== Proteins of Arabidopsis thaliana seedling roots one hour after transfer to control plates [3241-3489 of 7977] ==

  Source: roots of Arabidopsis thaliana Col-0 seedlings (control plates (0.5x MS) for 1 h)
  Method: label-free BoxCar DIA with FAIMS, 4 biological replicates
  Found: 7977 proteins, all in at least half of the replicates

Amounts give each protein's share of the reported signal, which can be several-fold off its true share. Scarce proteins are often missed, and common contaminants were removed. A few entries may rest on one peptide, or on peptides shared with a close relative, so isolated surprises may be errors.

  VTI12 Vesicle transport v-SNARE 12  42 ppm, detected in 3 of 4
  HP30-1 Chloroplastic import inner membrane translocase subunit HP30-1  42 ppm
  At2g20280 Zinc finger CCCH domain-containing protein 21  42 ppm
  At2g37050 Leucine-rich repeat protein kinase family protein  42 ppm
  MSBP1 Membrane steroid-binding protein 1  42 ppm
  At3g18580 Nucleic acid-binding%2C OB-fold-like protein  42 ppm
  SSU1 3-isopropylmalate dehydratase small subunit 1  42 ppm
  At5g52882 P-loop containing nucleoside triphosphate hydrolases superfamily protein  42 ppm
  IBR3 Probable acyl-CoA dehydrogenase IBR3  42 ppm
  At1g43690 ubiquitin interaction motif-containing protein  42 ppm
  At5g24690 plant/protein%2C putative (DUF3411)  42 ppm
  AAE1 Butanoate--CoA ligase AAE1  42 ppm
  At1g48610 Putative DNA-binding protein At1g48610  42 ppm
  EPSIN2 Clathrin interactor EPSIN 2  42 ppm
  BOP1 Ribosome biogenesis protein BOP1 homolog  42 ppm
  PUB11 U-box domain-containing protein 11  42 ppm
  WDL3 Protein WVD2-like 3  42 ppm
  ATJ13 Chaperone protein dnaJ 13  42 ppm
  AT4G36210 transmembrane/coiled-coil protein (DUF726)  42 ppm
  XTH20 Xyloglucan endotransglucosylase/hydrolase protein 20  42 ppm
  SBT4.14 Subtilisin-like protease SBT4.14  42 ppm
  FC2 Ferrochelatase-2, chloroplastic  42 ppm
  AT4G08810.1 calcium ion binding protein  42 ppm
  NF-YB11 DNA polymerase II subunit B4  42 ppm
  G6PD1 Glucose-6-phosphate 1-dehydrogenase 1, chloroplastic  42 ppm
  SCPL46 Serine carboxypeptidase-like 46  42 ppm
  CLPP3 ATP-dependent Clp protease proteolytic subunit 3, chloroplastic  42 ppm
  AT2G20550 HSP40/DnaJ peptide-binding protein  42 ppm
  UBP1A Oligouridylate-binding protein 1A  42 ppm
  SUFE1 SufE-like protein 1, chloroplastic/mitochondrial  42 ppm
  UCH1 Ubiquitin carboxyl-terminal hydrolase  42 ppm
  SCD2 Coiled-coil domain-containing protein SCD2  42 ppm
  AT1G42480 TLR4 regulator/MIR-interacting MSAP protein  42 ppm
  FTSH8 ATP-dependent zinc metalloprotease FTSH 8, chloroplastic  42 ppm
  ASY2 Meiosis-specific protein ASY2  42 ppm
  AT5G66550 Maf-like protein  42 ppm
  PUX4 Plant UBX domain-containing protein 4  42 ppm
  AT1G51805.1 Leucine-rich repeat protein kinase family protein  42 ppm
  AT5G46840.1 RNA-binding (RRM/RBD/RNP motifs) family protein  42 ppm
  CDKB1-2 Cyclin-dependent kinase B1-2  42 ppm
  SYP22 Syntaxin-22  42 ppm
  AT1G71920.2 HISTIDINE BIOSYNTHESIS 6B  42 ppm
  AT5G18230 transcription regulator NOT2/NOT3/NOT5 family protein  42 ppm
  RH5 DEAD-box ATP-dependent RNA helicase 5  41 ppm
  AT5G09960 sorbin/SH3 domain protein  41 ppm
  ALY2 THO complex subunit 4B  41 ppm
  At2g39530 CASP-like protein 4D1  41 ppm, detected in 3 of 4
  B'ETA Serine/threonine protein phosphatase 2A 59 kDa regulatory subunit B' eta isoform  41 ppm
  At5g41940 Ypt/Rab-GAP domain of gyp1p superfamily protein  41 ppm
  At5g56140 KH domain-containing protein At5g56140  41 ppm
  MIP2 MAG2-interacting protein 2  41 ppm
  At3g51890 Clathrin light chain 3  41 ppm
  At4g10110 RNA-binding (RRM/RBD/RNP motifs) family protein  41 ppm
  SDR2b Short-chain dehydrogenase/reductase 2b  41 ppm
  SERK5 Somatic embryogenesis receptor kinase 5  41 ppm
  PKL CHD3-type chromatin-remodeling factor PICKLE  41 ppm
  AT1G75170 Sec14p-like phosphatidylinositol transfer family protein  41 ppm
  TON1A Protein TONNEAU 1a  41 ppm, detected in 3 of 4
  At5g15980 Small ribosomal subunit protein mS81 (rPPR8)  41 ppm
  AT3G51580 transmembrane protein  41 ppm
  AT1G54090.1 exocyst subunit exo70 family protein D2  41 ppm
  RPS2D Small ribosomal subunit protein uS5w  41 ppm
  ABCB6 ABC transporter B family member 6  41 ppm
  TTM1 Inorganic pyrophosphatase TTM1  41 ppm
  At5g12950 proline-tRNA ligase (DUF1680)  41 ppm
  HSP21.7 21.7 kDa class VI heat shock protein  41 ppm
  AT3G58720 RING/U-box superfamily protein  41 ppm, detected in 3 of 4
  ALA3 Phospholipid-transporting ATPase 3  41 ppm
  TIM22-2 Chloroplastic import inner membrane translocase subunit TIM22-2  41 ppm
  At5g06830 CDK5RAP3 protein homolog  41 ppm
  PRA1B2 PRA1 family protein B2  41 ppm
  At3g51250 Senescence/dehydration-associated protein At3g51250  41 ppm
  PHT1-4 Inorganic phosphate transporter 1-4  41 ppm
  SPP2 Probable sucrose-phosphatase 2  41 ppm
  AT1G30070 SGS domain-containing protein  41 ppm
  VPS29 Vacuolar protein sorting-associated protein 29  41 ppm
  NUDT15 Nudix hydrolase 15, mitochondrial  41 ppm
  MTV1 Protein MODIFIED TRANSPORT TO THE VACUOLE 1  41 ppm
  ABCG2 ABC transporter G family member 2  41 ppm
  At4g20150 excitatory amino acid transporter  41 ppm
  CLASP CLIP-associated protein  41 ppm
  SRK2A Serine/threonine-protein kinase SRK2A  41 ppm
  AT5G19110 Eukaryotic aspartyl protease family protein  41 ppm
  AT1G69510 cAMP-regulated phosphoprotein 19-related protein  41 ppm
  AT3G06670.1 binding protein  41 ppm
  PLC4 Phosphoinositide phospholipase C 4  41 ppm
  OTC Ornithine transcarbamylase, chloroplastic  41 ppm
  FHY Bifunctional riboflavin kinase/FMN phosphatase  41 ppm
  GN ARF guanine-nucleotide exchange factor GNOM  41 ppm
  UGE5 UDP-glucose 4-epimerase 5  41 ppm
  MSR2 Protein MANNAN SYNTHESIS-RELATED 2  41 ppm
  At5g12110 Elongation factor 1-beta 1  41 ppm
  CYTB5-B Cytochrome b5 isoform B  41 ppm
  GA2 Ent-kaur-16-ene synthase, chloroplastic  41 ppm
  IREH1 Probable serine/threonine protein kinase IREH1  41 ppm
  At3g44150 Expp1 protein  41 ppm
  At1g07830 ribosomal protein L29 family protein  41 ppm
  EMB2247 Valine--tRNA ligase, chloroplastic/mitochondrial 2  41 ppm
  At1g71780 WD repeat protein  41 ppm
  SKIP SNW/SKI-interacting protein  41 ppm
  ACA2 Calcium-transporting ATPase 2, plasma membrane-type  41 ppm
  PAHX Phytanoyl-CoA dioxygenase  41 ppm
  BCAT6 Branched-chain-amino-acid aminotransferase 6  41 ppm
  RRC1 Protein RRC1  41 ppm
  MORF8 Multiple organellar RNA editing factor 8, chloroplastic/mitochondrial  40 ppm
  VAMP722 Vesicle-associated membrane protein 722  40 ppm
  CYP72A15 Cytochrome P450 72A15  40 ppm
  AT5G66860.1 Ribosomal protein L25/Gln-tRNA synthetase%2C anti-codon-binding domain-containing protein  40 ppm
  PAT14 Probable protein S-acyltransferase 14  40 ppm
  SCPL12 Serine carboxypeptidase-like 12  40 ppm
  At4g01090 AT4G01090 protein  40 ppm
  UBP1C Oligouridylate-binding protein 1C  40 ppm
  OVA5 Lysine--tRNA ligase, chloroplastic/mitochondrial  40 ppm
  AT4G36640 Sec14p-like phosphatidylinositol transfer family protein  40 ppm
  At1g62600 Flavin-containing monooxygenase FMO GS-OX-like 4  40 ppm
  AT3G59820.1 LETM1-like protein  40 ppm
  At3g58140 Phenylalanine--tRNA ligase, chloroplastic/mitochondrial  40 ppm
  SRK2I Serine/threonine-protein kinase SRK2I  40 ppm
  CYS4 Cysteine proteinase inhibitor 4  40 ppm
  GAE6 UDP-glucuronate 4-epimerase 6  40 ppm
  RRF Ribosome-recycling factor, chloroplastic  40 ppm
  SNX2B Sorting nexin 2B  40 ppm
  VPS20.2 Vacuolar protein sorting-associated protein 20 homolog 2  40 ppm
  At5g26800 xaa-pro aminopeptidase P  40 ppm
  At5g11310 Pentatricopeptide repeat-containing protein At5g11310, mitochondrial  40 ppm
  PCMP-H13 Pentatricopeptide repeat-containing protein At4g14050, mitochondrial  40 ppm, detected in 3 of 4
  SULTR1;2 Sulfate transporter 1.2  40 ppm
  AT5G06120 ARM repeat superfamily protein  40 ppm
  RABE1D Ras-related protein RABE1d  40 ppm
  SQE1 Squalene epoxidase 1  40 ppm
  CLPS3 Protein CLP1 homolog  40 ppm
  At3g18790 pre-mRNA-splicing factor ISY1-like protein  40 ppm
  DSK2B Ubiquitin domain-containing protein DSK2b  40 ppm
  TMN7 Transmembrane 9 superfamily member 7  40 ppm
  UGT71D1 UDP-glycosyltransferase 71D1  40 ppm
  ALDH11A3 NADP-dependent glyceraldehyde-3-phosphate dehydrogenase  40 ppm
  At1g78860 EP1-like glycoprotein 4  40 ppm
  At1g67680 SRP72 RNA-binding domain-containing protein  40 ppm
  AT1G67180 zinc finger (C3HC4-type RING finger) family protein / BRCT domain-containing protein  40 ppm
  At1g77330 1-aminocyclopropane-1-carboxylate oxidase 5  40 ppm
  AT3G32930 6%2C7-dimethyl-8-ribityllumazine synthase  40 ppm
  At1g16350 Inosine-5'-monophosphate dehydrogenase 2  40 ppm
  MTX1 Mitochondrial outer membrane import complex protein METAXIN  40 ppm
  At5g08100 Isoaspartyl peptidase/L-asparaginase 1  40 ppm
  PHO1-H4 Phosphate transporter PHO1 homolog 4  40 ppm
  AHA5 ATPase 5, plasma membrane-type  40 ppm
  UBP14 Ubiquitin carboxyl-terminal hydrolase 14  40 ppm
  RPS13 Small ribosomal subunit protein uS13c  40 ppm
  At4g30330 Small nuclear ribonucleoprotein family protein  40 ppm
  At3g15290 3-hydroxyacyl-CoA dehydrogenase family protein  40 ppm
  SAL3 Probable 3'(2'),5'-bisphosphate nucleotidase 3  40 ppm
  S-ACP-DES1 Stearoyl-[acyl-carrier-protein] 9-desaturase 1, chloroplastic  40 ppm
  SMT3 24-methylenesterol C-methyltransferase 3  40 ppm
  At3g21540 transducin family protein / WD-40 repeat family protein  40 ppm
  SCPL28 Serine carboxypeptidase-like 28  40 ppm
  CYP71B37 Cytochrome P450 71B37  40 ppm
  At1g56580 plant/protein (Protein of unknown function%2C DUF538)  40 ppm
  At3g58660 Ribosomal protein L1p/L10e family  40 ppm
  NCBP Eukaryotic translation initiation factor NCBP  40 ppm
  ALA1 Phospholipid-transporting ATPase 1  40 ppm
  SWA1 Protein SLOW WALKER 1  40 ppm
  ETFA Electron transfer flavoprotein subunit alpha, mitochondrial  40 ppm
  PDF1A Peptide deformylase 1A, chloroplastic/mitochondrial  40 ppm
  VPS39 Vacuolar sorting protein 39  40 ppm
  UMK2 Probable UMP-CMP kinase 2  40 ppm
  NRP2 NAP1-related protein 2  40 ppm
  AT2G23630.1 SKU5 similar 16  40 ppm
  STR18 Thiosulfate sulfurtransferase 18  40 ppm
  FLP2 Flowering-promoting factor 1-like protein 2  40 ppm
  GPA1 Guanine nucleotide-binding protein alpha-1 subunit  40 ppm
  GOS12 Golgi SNAP receptor complex member 1-2  39 ppm
  PAT1 Anthranilate phosphoribosyltransferase, chloroplastic  39 ppm
  AT1G67630.1 DNA polymerase alpha 2  39 ppm
  AT2G10940 Bifunctional inhibitor/lipid-transfer protein/seed storage 2S albumin superfamily protein  39 ppm, detected in 3 of 4
  ATJ16 Chaperone protein dnaJ 16  39 ppm
  CID12 Polyadenylate-binding protein-interacting protein 12  39 ppm
  GNAT8 GCN5-related N-acetyltransferase 8  39 ppm
  AHB1 Anaerobic nitrite reductase AHB1  39 ppm
  LSM1A Sm-like protein LSM1A  39 ppm
  AT4G04320 malonyl-CoA decarboxylase family protein  39 ppm
  ATPD ATP synthase subunit delta, chloroplastic  39 ppm
  SMU1 Suppressor of mec-8 and unc-52 protein homolog 1  39 ppm
  GALAK Galacturonokinase  39 ppm
  At3g15360 Thioredoxin M4, chloroplastic  39 ppm
  PPX1 Serine/threonine-protein phosphatase PP-X isozyme 1  39 ppm
  INVB Probable alkaline/neutral invertase B  39 ppm
  XK2 Xylulose kinase 2  39 ppm
  RABA4A Ras-related protein RABA4a  39 ppm
  DELTA-ADR AP-3 complex subunit delta  39 ppm
  At2g02050 NADH dehydrogenase [ubiquinone] 1 beta subcomplex subunit 7  39 ppm
  AT3G33530 Transducin family protein / WD-40 repeat family protein  39 ppm
  XTH8 Probable xyloglucan endotransglucosylase/hydrolase protein 8  39 ppm
  AT3G47210.1 hypothetical protein (DUF247)  39 ppm
  PES Pescadillo homolog  39 ppm
  RPS14B Small ribosomal subunit protein uS11y  39 ppm
  CUL4 Cullin-4  39 ppm
  RPL13D Large ribosomal subunit protein eL13x  39 ppm
  RPT5A 26S proteasome regulatory subunit 6A homolog A  39 ppm
  PDP3 PWWP domain-containing protein 3  39 ppm
  BCAT4 Methionine aminotransferase BCAT4  39 ppm
  PP2C63 Probable protein phosphatase 2C 63  39 ppm
  PFP-BETA2 Pyrophosphate--fructose 6-phosphate 1-phosphotransferase subunit beta 2  39 ppm
  At1g74320 Probable choline kinase 2  39 ppm
  At5g14540 basic salivary proline-rich-like protein (DUF1421)  39 ppm
  UBP5 Ubiquitin carboxyl-terminal hydrolase 5  39 ppm
  PRS3 Ribose-phosphate pyrophosphokinase 3, chloroplastic  39 ppm
  AT2G41600 Mitochondrial glycoprotein family protein  39 ppm
  At3g59980 Nucleic acid-binding%2C OB-fold-like protein  39 ppm
  STP13 Sugar transport protein 13  39 ppm
  At5g53850 Probable bifunctional methylthioribulose-1-phosphate dehydratase/enolase-phosphatase E1  39 ppm
  At5g27430 Signal peptidase complex subunit 3B  39 ppm
  ATXR2 Histone-lysine N-methyltransferase ATXR2  39 ppm
  At1g59600 ZCW7  39 ppm
  GTL1 Trihelix transcription factor GTL1  39 ppm
  UGT71C4 Flavonol 3-O-glucosyltransferase UGT71C4  39 ppm
  MIRO2 Mitochondrial Rho GTPase 2  39 ppm
  At1g68070 Zinc finger%2C C3HC4 type (RING finger) family protein  39 ppm
  TSB1 Tryptophan synthase beta chain 1, chloroplastic  39 ppm
  PMK Phosphomevalonate kinase, peroxisomal  39 ppm
  LRK10L-1.2 LEAF RUST 10 DISEASE-RESISTANCE LOCUS RECEPTOR-LIKE PROTEIN KINASE-like 1.2  39 ppm
  UGT73B3 UDP-glycosyltransferase 73B3  39 ppm
  MCCA Methylcrotonoyl-CoA carboxylase subunit alpha, mitochondrial  39 ppm
  GER3 Germin-like protein subfamily 3 member 3  39 ppm
  CHLI2 Magnesium-chelatase subunit ChlI-2, chloroplastic  39 ppm
  At4g24130 DUF538 family protein (Protein of unknown function%2C DUF538)  39 ppm
  At2g44870 replicase polyprotein 1ab protein  39 ppm, detected in 3 of 4
  At3g26560 Probable pre-mRNA-splicing factor ATP-dependent RNA helicase DEAH5  39 ppm
  REIL2 Cytoplasmic 60S subunit biogenesis factor REI1 homolog 2  39 ppm
  ELP2 Elongator complex protein 2  39 ppm
  SDR3a Short-chain dehydrogenase reductase 3a  38 ppm
  RPS30A Small ribosomal subunit protein eS30z/eS30y/eS30x  38 ppm
  At3g22520 spindle assembly abnormal protein  38 ppm
  At1g56630 alpha/beta-Hydrolases superfamily protein  38 ppm
  XTH16 Probable xyloglucan endotransglucosylase/hydrolase protein 16  38 ppm
  RNR1 Ribonucleoside-diphosphate reductase large subunit  38 ppm
  GID8 Protein GID8 homolog  38 ppm
  UREG Urease accessory protein G  38 ppm
  At2g35450 catalytic/ hydrolase  38 ppm, detected in 3 of 4
  SRPP Protein SEED AND ROOT HAIR PROTECTIVE PROTEIN  38 ppm
  CSY2 Citrate synthase 2, peroxisomal  38 ppm
  ARR10 Two-component response regulator ARR10  38 ppm
  RPS15AE Small ribosomal subunit protein uS8my  38 ppm, detected in 3 of 4
  AHASS2 Acetolactate synthase small subunit 2, chloroplastic  38 ppm
  AT3G17340 ARM repeat superfamily protein  38 ppm
  PHOX4 Protein PHOX4  38 ppm
  At3g03330 NAD(P)-binding Rossmann-fold superfamily protein  38 ppm
  At5g59960 K-stimulated pyrophosphate-energized sodium pump protein  38 ppm
  LIF2 Heterogeneous nuclear ribonucleoprotein Q  38 ppm
  RABB1B Ras-related protein RABB1b  38 ppm